rplP (Large ribosomal subunit protein uL16) in Flavobacterium johnsoniae

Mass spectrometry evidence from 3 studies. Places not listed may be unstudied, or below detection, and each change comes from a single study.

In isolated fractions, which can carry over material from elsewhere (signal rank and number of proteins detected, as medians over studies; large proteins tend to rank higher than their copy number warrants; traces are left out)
- cultured cells, membranes — no. 1 of 1600 (1 study)
- cultured cells, 50S ribosomal subunits — no. 7 of 80 (1 study)
- cultured cells, 70S ribosomes — no. 18 of 81 (1 study)
- cultured cells, outer membrane — no. 86 of 1800 (1 study)